# Potassium channel tetramerization domain containing 4 (Kctd4), Rattus norvegicus

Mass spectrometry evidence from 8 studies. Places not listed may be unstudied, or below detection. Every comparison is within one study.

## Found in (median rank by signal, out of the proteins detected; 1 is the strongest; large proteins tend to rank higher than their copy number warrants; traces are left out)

  NR8383 cells; #2500 of 6000 (1 study)
  medial prefrontal cortex; #2500 of 4500 (1 study)
  hippocampus; #2900 of 5600 (5 studies, 2000 to 5100)
  frontal cortex; #3200 of 5800 (2 studies, 3100 to 3300)

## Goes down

  hippocampus of 8.5-month-old male rats | NHE6 knockout vs wild type | 1.4× (n=7)